**Putative activating signal cointegrator 1 complex subunit 3 family 1 ASCC3L1 (TGGT1_223390) in Toxoplasma gondii**

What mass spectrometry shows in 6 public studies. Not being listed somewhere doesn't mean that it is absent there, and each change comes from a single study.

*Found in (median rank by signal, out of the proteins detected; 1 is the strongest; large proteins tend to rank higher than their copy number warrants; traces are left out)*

tachyzoites; rank 230 of 4400 (3 studies, 79 to 300)
cultured cells; rank 270 of 2600 (1 study)

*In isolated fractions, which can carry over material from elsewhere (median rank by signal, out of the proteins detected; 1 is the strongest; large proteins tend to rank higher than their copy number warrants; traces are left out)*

tachyzoites, secreted proteins; rank 65 of 610 (1 study)
tachyzoites, vesicle-depleted supernatant; rank 82 of 510 (1 study)
tachyzoites, cytoskeleton; rank 160 of 980 (1 study)